## PA0935 Nucleoside triphosphate pyrophosphohydrolase in Pseudomonas aeruginosa

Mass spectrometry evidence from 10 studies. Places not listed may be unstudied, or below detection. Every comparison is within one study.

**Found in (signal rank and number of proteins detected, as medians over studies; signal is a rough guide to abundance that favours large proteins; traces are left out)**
- cultured cells [rank 1300 of 3300 (7 studies, 170 to 1900)]
- cultured cells (Pseudomonas aeruginosa with Pseudomonas phage WCHPA-P1) [rank 1600 of 3400 (1 study)]
- cultured cells (Pseudomonas aeruginosa with Pseudomonas phage phiKZ) [rank 1700 of 3000 (2 studies, 1300 to 2000)]

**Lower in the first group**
- hydrogen peroxide (2 h) vs untreated 2 h control [Pseudomonas aeruginosa clinical isolate LESB58 grown in cation-adjusted Mueller-Hinton broth]: 2.6× (n=4)

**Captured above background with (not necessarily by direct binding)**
- heme probe IW02 vs DMSO [probe-labelled, biotin-enriched proteins from Pseudomonas aeruginosa PAO1 cells]: 2.3× (n=4)